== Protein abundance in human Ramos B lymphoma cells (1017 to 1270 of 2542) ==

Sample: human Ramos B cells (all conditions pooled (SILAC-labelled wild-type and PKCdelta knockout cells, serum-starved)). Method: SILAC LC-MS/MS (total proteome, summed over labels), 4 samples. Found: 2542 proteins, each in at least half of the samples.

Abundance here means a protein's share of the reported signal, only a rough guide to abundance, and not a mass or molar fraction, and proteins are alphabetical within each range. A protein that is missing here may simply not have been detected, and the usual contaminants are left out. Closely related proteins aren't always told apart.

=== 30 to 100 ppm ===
ACSL1 (Long-chain-fatty-acid--CoA ligase 1) [P33121]
AGPS (Alkyldihydroxyacetonephosphate synthase, peroxisomal) [O00116]
ALDH9A1 (4-trimethylaminobutyraldehyde dehydrogenase) [P49189]
APBB1IP (Amyloid beta A4 precursor protein-binding family B member 1-interacting protein) [Q7Z5R6]
ARPC5L (Actin-related protein 2/3 complex subunit 5-like protein) [Q9BPX5]
BAG6 (Large proline-rich protein BAG6) [P46379]
BCAP31 (B-cell receptor-associated protein 31) [P51572]
BMS1 (Ribosome biogenesis protein BMS1 homolog) [Q14692]
BOP1 (Ribosome biogenesis protein BOP1) [Q14137]
CAPZA2 (F-actin-capping protein subunit alpha-2) [P47755]
CARHSP1 (Calcium-regulated heat-stable protein 1) [Q9Y2V2]
CAT (Catalase) [P04040]
CCDC124 (Coiled-coil domain-containing protein 124) [Q96CT7]
CDC5L (Cell division cycle 5-like protein) [Q99459]
CENPV (Centromere protein V) [Q7Z7K6]
CLIC4 (Chloride intracellular channel protein 4) [Q9Y696]
CNN3 (Calponin-3) [Q15417]
COPS5 (COP9 signalosome complex subunit 5) [Q92905]
COPS6 (COP9 signalosome complex subunit 6) [Q7L5N1]
CORO7 (Coronin-7) [P57737]
COX6C (Cytochrome c oxidase subunit 6C) [P09669]
CPSF3 (Cleavage and polyadenylation specificity factor subunit 3) [Q9UKF6]
CSTF2 (Cleavage stimulation factor subunit 2) [P33240]
CTSC (Dipeptidyl peptidase 1) [P53634]
CUL1 (Cullin-1) [Q13616]
CYC1 (Cytochrome c1, heme protein, mitochondrial) [P08574]
DCTPP1 (dCTP pyrophosphatase 1) [Q9H773]
DCUN1D5 (DCN1-like protein 5) [Q9BTE7]
DIS3 (Exosome complex exonuclease RRP44) [Q9Y2L1]
DLAT (Dihydrolipoyllysine-residue acetyltransferase component of pyruvate dehydrogenase complex, mitochondrial) [P10515]
DPY30 (Protein dpy-30 homolog) [Q9C005]
DRG2 (Developmentally-regulated GTP-binding protein 2) [P55039]
DYNLL1/DYNLL2 (Dynein light chain 1, cytoplasmic) [P63167]
EIF2A (Eukaryotic translation initiation factor 2A) [Q9BY44]
EIF2B4 (Translation initiation factor eIF2B subunit delta) [Q9UI10]
ELMO1 (Engulfment and cell motility protein 1) [Q92556]
ENO2 (Gamma-enolase) [P09104]
ESYT1 (Extended synaptotagmin-1) [Q9BSJ8]
EXOSC4 (Exosome complex component RRP41) [Q9NPD3]
FCRLA (Fc receptor-like A) [Q7L513]
FLII (Protein flightless-1 homolog) [Q13045]
FTSJ3 (pre-rRNA 2'-O-ribose RNA methyltransferase FTSJ3) [Q8IY81]
GATD3 (Glutamine amidotransferase-like class 1 domain-containing protein 3, mitochondrial) [P0DPI2]
GPS1 (COP9 signalosome complex subunit 1) [Q13098]
GSN (Gelsolin) [P06396]
HIGD1A (HIG1 domain family member 1A, mitochondrial) [Q9Y241]
HLA-C (HLA class I histocompatibility antigen, C alpha chain) [P10321]
HLA-DPB1 (HLA class II histocompatibility antigen, DP beta 1 chain) [P04440]
HLA-DQB1 (HLA class II histocompatibility antigen, DQ beta 1 chain) [P01920]
IDH1 (Isocitrate dehydrogenase [NADP] cytoplasmic) [O75874]
IKZF1 (DNA-binding protein Ikaros) [Q13422]
IMPA1 (Inositol monophosphatase 1) [P29218]
IRAG2 (Inositol 1,4,5-triphosphate receptor associated 2) [Q12912]
ITPA (Inosine triphosphate pyrophosphatase) [Q9BY32]
KGD4 (Alpha-ketoglutarate dehydrogenase component 4) [P82909]
KLC1 (Kinesin light chain 1) [Q07866]
KPNA3 (Importin subunit alpha-4) [O00505]
LGALS9/LGALS9B/LGALS9C (Galectin-9) [O00182]
LRRC40 (Leucine-rich repeat-containing protein 40) [Q9H9A6]
LSM2 (U6 snRNA-associated Sm-like protein LSm2) [Q9Y333]
LYAR (Cell growth-regulating nucleolar protein) [Q9NX58]
LYPLAL1 (Lysophospholipase-like protein 1) [Q5VWZ2]
MAGOHB (Protein mago nashi homolog 2) [Q96A72]
MANF (Mesencephalic astrocyte-derived neurotrophic factor) [P55145]
MAP2K1 (Dual specificity mitogen-activated protein kinase kinase 1) [Q02750]
MRPL19 (Large ribosomal subunit protein bL19m) [P49406]
MRPS22 (Small ribosomal subunit protein mS22) [P82650]
MRPS23 (Small ribosomal subunit protein mS23) [Q9Y3D9]
MRPS27 (Small ribosomal subunit protein mS27) [Q92552]
MRPS7 (Small ribosomal subunit protein uS7m) [Q9Y2R9]
MTAP (S-methyl-5'-thioadenosine phosphorylase) [Q13126]
MYL12A/MYL12B (Myosin regulatory light chain 12A) [P19105]
NAXE (NAD(P)H-hydrate epimerase) [Q8NCW5]
NDUFA13 (NADH dehydrogenase [ubiquinone] 1 alpha subcomplex subunit 13) [Q9P0J0]
NDUFB10 (NADH dehydrogenase [ubiquinone] 1 beta subcomplex subunit 10) [O96000]
NDUFS6 (NADH dehydrogenase [ubiquinone] iron-sulfur protein 6, mitochondrial) [O75380]
NIP7 (60S ribosome subunit biogenesis protein NIP7 homolog) [Q9Y221]
NIT2 (Omega-amidase NIT2) [Q9NQR4]
NNT (NAD(P) transhydrogenase, mitochondrial) [Q13423]
NOB1 (RNA-binding protein NOB1) [Q9ULX3]
NOC2L (Nucleolar complex protein 2 homolog) [Q9Y3T9]
NUP160 (Nuclear pore complex protein Nup160) [Q12769]
NUP50 (Nuclear pore complex protein Nup50) [Q9UKX7]
PAFAH1B3 (Platelet-activating factor acetylhydrolase IB subunit alpha1) [Q15102]
PDAP1 (28 kDa heat- and acid-stable phosphoprotein) [Q13442]
PDS5B (Sister chromatid cohesion protein PDS5 homolog B) [Q9NTI5]
PFAS (Phosphoribosylformylglycinamidine synthase) [O15067]
PFDN1 (Prefoldin subunit 1) [O60925]
PFKL (ATP-dependent 6-phosphofructokinase, liver type) [P17858]
PGLS (6-phosphogluconolactonase) [O95336]
PGM1 (Phosphoglucomutase-1) [P36871]
PGRMC1 (Membrane-associated progesterone receptor component 1) [O00264]
PHF5A (PHD finger-like domain-containing protein 5A) [Q7RTV0]
PLD4 (5'-3' exonuclease PLD4) [Q96BZ4]
PNN (Pinin) [Q9H307]
POLD1 (DNA polymerase delta catalytic subunit) [P28340]
POLR1C (DNA-directed RNA polymerases I and III subunit RPAC1) [O15160]
POU2F2 (POU domain, class 2, transcription factor 2) [P09086]
PPA2 (Inorganic pyrophosphatase 2, mitochondrial) [Q9H2U2]
PRKAR2A (cAMP-dependent protein kinase type II-alpha regulatory subunit) [P13861]
PRPF40A (Pre-mRNA-processing factor 40 homolog A) [O75400]
PSME3IP1 (PSME3-interacting protein) [Q9GZU8]
PYCARD (Apoptosis-associated speck-like protein containing a CARD) [Q9ULZ3]
RBM25 (RNA-binding protein 25) [P49756]
RBM4/RBM4B (RNA-binding protein 4) [Q9BWF3]
RNPEP (Aminopeptidase B) [Q9H4A4]
RPA3 (Replication protein A 14 kDa subunit) [P35244]
RRS1 (Ribosome biogenesis regulatory protein homolog) [Q15050]
RTN4 (Reticulon-4) [Q9NQC3]
SDHB (Succinate dehydrogenase [ubiquinone] iron-sulfur subunit, mitochondrial) [P21912]
SEC23B (Protein transport protein Sec23B) [Q15437]
SEC31A (Protein transport protein Sec31A) [O94979]
SLC1A5 (Neutral amino acid transporter B(0)) [Q15758]
SMAP2 (Stromal membrane-associated protein 2) [Q8WU79]
SMARCC1 (SWI/SNF complex subunit SMARCC1) [Q92922]
SMG1 (Serine/threonine-protein kinase SMG1) [Q96Q15]
SMNDC1 (Survival of motor neuron-related-splicing factor 30) [O75940]
SNRNP40 (U5 small nuclear ribonucleoprotein 40 kDa protein) [Q96DI7]
SNX5 (Sorting nexin-5) [Q9Y5X3]
SRSF5 (Serine/arginine-rich splicing factor 5) [Q13243]
STK4 (Serine/threonine-protein kinase 4) [Q13043]
STMN2 (Stathmin-2) [Q93045]
SYNGR2 (Synaptogyrin-2) [O43760]
TAF15 (TATA-binding protein-associated factor 2N) [Q92804]
TIAL1 (Nucleolysin TIAR) [Q01085]
TIMM13 (Mitochondrial import inner membrane translocase subunit Tim13) [Q9Y5L4]
TMED9 (Transmembrane emp24 domain-containing protein 9) [Q9BVK6]
TMEM109 (Voltage-gated monoatomic cation channel TMEM109) [Q9BVC6]
TOMM22 (Mitochondrial import receptor subunit TOM22 homolog) [Q9NS69]
TPD52L2 (Tumor protein D54) [O43399]
U2SURP (U2 snRNP-associated SURP motif-containing protein) [O15042]
UBQLN1 (Ubiquilin-1) [Q9UMX0]
UCHL3 (Ubiquitin carboxyl-terminal hydrolase isozyme L3) [P15374]
UFM1 (Ubiquitin-fold modifier 1) [P61960]
UQCR10 (Cytochrome b-c1 complex subunit 9) [Q9UDW1]
USO1 (General vesicular transport factor p115) [O60763]
UTP15 (U3 small nucleolar RNA-associated protein 15 homolog) [Q8TED0]
UTP4 (U3 small nucleolar RNA-associated protein 4 homolog) [Q969X6]
VAMP8 (Vesicle-associated membrane protein 8) [Q9BV40]
WAC (MAGUK p55 subfamily member 2) [A0A0A0MRT2]
WDR77 (Methylosome protein WDR77) [Q9BQA1]
YLPM1 (YLP motif-containing protein 1) [P49750]

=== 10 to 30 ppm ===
ACAT1 (Acetyl-CoA acetyltransferase, mitochondrial) [P24752]
ACO1 (Cytoplasmic aconitate hydratase) [P21399]
ADA (Adenosine deaminase) [P00813]
AIP (AH receptor-interacting protein) [O00170]
ALOX5AP (Arachidonate 5-lipoxygenase-activating protein) [P20292]
AP2A1 (AP-2 complex subunit alpha-1) [O95782]
ARF4 (ADP-ribosylation factor 4) [P18085]
BCAT1 (Branched-chain-amino-acid aminotransferase, cytosolic) [P54687]
BZW2 (eIF5-mimic protein 1) [Q9Y6E2]
CAPNS1 (Calpain small subunit 1) [P04632]
CARM1 (Histone-arginine methyltransferase CARM1) [Q86X55]
CCDC86 (Coiled-coil domain-containing protein 86) [Q9H6F5]
CCHCR1 (Coiled-coil alpha-helical rod protein 1) [Q8TD31]
CD79B (B-cell antigen receptor complex-associated protein beta chain) [P40259]
CDK11B/CDK11A (Cyclin-dependent kinase 11B) [P21127]
CELF1 (CUGBP Elav-like family member 1) [Q92879]
CFAP20 (Cilia- and flagella-associated protein 20) [Q9Y6A4]
CISD2 (CDGSH iron-sulfur domain-containing protein 2) [Q8N5K1]
CLPP (ATP-dependent Clp protease proteolytic subunit, mitochondrial) [Q16740]
CLTB (Clathrin light chain B) [P09497]
CORO1C (Coronin-1C) [Q9ULV4]
CSRP1 (Cysteine and glycine-rich protein 1) [P21291]
CTPS2 (CTP synthase 2) [Q9NRF8]
DDAH1 (N(G),N(G)-dimethylarginine dimethylaminohydrolase 1) [O94760]
DDX42 (ATP-dependent RNA helicase DDX42) [Q86XP3]
DDX54 (ATP-dependent RNA helicase DDX54) [Q8TDD1]
DECR1 (2,4-dienoyl-CoA reductase [(3E)-enoyl-CoA-producing], mitochondrial) [Q16698]
DENR (Density-regulated protein) [O43583]
DNAAF5 (Dynein axonemal assembly factor 5) [Q86Y56]
DNAJB1 (DnaJ homolog subfamily B member 1) [P25685]
DYNLRB1 (Dynein light chain roadblock-type 1) [Q9NP97]
EFHD2 (EF-hand domain-containing protein D2) [Q96C19]
EIF4A2 (Eukaryotic initiation factor 4A-II) [Q14240]
EMD (Emerin) [P50402]
EXOSC3 (Exosome complex component RRP40) [Q9NQT5]
FLNA (Filamin-A) [P21333]
GALK1 (Galactokinase) [P51570]
GDI1 (Rab GDP dissociation inhibitor alpha) [P31150]
GFM1 (Elongation factor G, mitochondrial) [Q96RP9]
GNL1 (Guanine nucleotide-binding protein-like 1) [P36915]
HMGB3 (High mobility group protein B3) [O15347]
HYOU1 (Hypoxia up-regulated protein 1) [Q9Y4L1]
HYPK (Huntingtin-interacting protein K) [Q9NX55]
IPO9 (Importin-9) [Q96P70]
KYNU (Kynureninase) [Q16719]
LAS1L (Ribosomal biogenesis protein LAS1L) [Q9Y4W2]
LSM6 (U6 snRNA-associated Sm-like protein LSm6) [P62312]
LUC7L3 (Luc7-like protein 3) [O95232]
METAP2 (Methionine aminopeptidase 2) [P50579]
MORC2 (ATPase MORC2) [Q9Y6X9]
MRPS17 (Small ribosomal subunit protein uS17m) [Q9Y2R5]
MRPS34 (Small ribosomal subunit protein mS34) [P82930]
MSH6 (DNA mismatch repair protein Msh6) [P52701]
MTDH (Protein LYRIC) [Q86UE4]
NCAPH (Condensin complex subunit 2) [Q15003]
NDUFB9 (NADH dehydrogenase [ubiquinone] 1 beta subcomplex subunit 9) [Q9Y6M9]
NIFK (MKI67 FHA domain-interacting nucleolar phosphoprotein) [Q9BYG3]
NOL11 (Nucleolar protein 11) [Q9H8H0]
NOL6 (Nucleolar protein 6) [Q9H6R4]
NOP10 (H/ACA ribonucleoprotein complex subunit 3) [Q9NPE3]
PDCD10 (Programmed cell death protein 10) [Q9BUL8]
PDCD4 (Programmed cell death protein 4) [Q53EL6]
PELP1 (Proline-, glutamic acid- and leucine-rich protein 1) [Q8IZL8]
PEPD (Xaa-Pro dipeptidase) [P12955]
PGM2 (Phosphopentomutase) [Q96G03]
PICALM (Phosphatidylinositol-binding clathrin assembly protein) [Q13492]
PIN1 (Peptidyl-prolyl cis-trans isomerase NIMA-interacting 1) [Q13526]
PITPNB (Phosphatidylinositol transfer protein beta isoform) [P48739]
PLIN3 (Perilipin-3) [O60664]
POLR2H (DNA-directed RNA polymerases I, II, and III subunit RPABC3) [P52434]
POP1 (Ribonucleases P/MRP protein subunit POP1) [Q99575]
PPIL1 (Peptidyl-prolyl cis-trans isomerase-like 1) [Q9Y3C6]
PPP1CC (Serine/threonine-protein phosphatase PP1-gamma catalytic subunit) [P36873]
PPP1R7 (Protein phosphatase 1 regulatory subunit 7) [Q15435]
PQBP1 (Polyglutamine-binding protein 1) [O60828]
PRKACA/PRKACB (cAMP-dependent protein kinase catalytic subunit alpha) [P17612]
PSMB6 (Proteasome subunit beta type-6) [P28072]
PSMD9 (26S proteasome non-ATPase regulatory subunit 9) [O00233]
RAB21 (Ras-related protein Rab-21) [Q9UL25]
RANBP3 (Ran-binding protein 3) [Q9H6Z4]
RB1 (Retinoblastoma-associated protein) [P06400]
RFC2 (Replication factor C subunit 2) [P35250]
RFC5 (Replication factor C subunit 5) [P40937]
RNPS1 (RNA-binding protein with serine-rich domain 1) [Q15287]
RPA2 (Replication protein A 32 kDa subunit) [P15927]
RRM2 (Ribonucleoside-diphosphate reductase subunit M2) [P31350]
RRP1 (Ribosomal RNA processing protein 1 homolog A) [P56182]
RTCA (RNA 3'-terminal phosphate cyclase) [O00442]
RTTN (Rotatin) [Q86VV8]
SAMHD1 (Deoxynucleoside triphosphate triphosphohydrolase SAMHD1) [Q9Y3Z3]
SEPTIN1 (Septin-1) [Q8WYJ6]
SHMT1 (Serine hydroxymethyltransferase, cytosolic) [P34896]
SLC16A1 (Monocarboxylate transporter 1) [P53985]
SLC25A12 (Electrogenic aspartate/glutamate antiporter SLC25A12, mitochondrial) [O75746]
SNX2 (Sorting nexin-2) [O60749]
SRP54 (Signal recognition particle subunit SRP54) [P61011]
SRPK1 (SRSF protein kinase 1) [Q96SB4]
SRPRB (Signal recognition particle receptor subunit beta) [Q9Y5M8]
SUPT5H (Transcription elongation factor SPT5) [O00267]
SURF4 (Surfeit locus protein 4) [O15260]
TCERG1 (Transcription elongation regulator 1) [O14776]
THOP1 (Thimet oligopeptidase) [P52888]
TJAP1 (Tight junction-associated protein 1) [Q5JTD0]
TPM4 (Tropomyosin alpha-4 chain) [P67936]
TRIR (Telomerase RNA component interacting RNase) [Q9BQ61]
TSFM (Elongation factor Ts, mitochondrial) [P43897]
UBTF (Nucleolar transcription factor 1) [P17480]
VASP (Vasodilator-stimulated phosphoprotein) [P50552]
VAV1 (Proto-oncogene vav) [P15498]
ZC3H15 (Zinc finger CCCH domain-containing protein 15) [Q8WU90]
ZC3HAV1 (Zinc finger CCCH-type antiviral protein 1) [Q7Z2W4]
ZNF207 (BUB3-interacting and GLEBS motif-containing protein ZNF207) [O43670]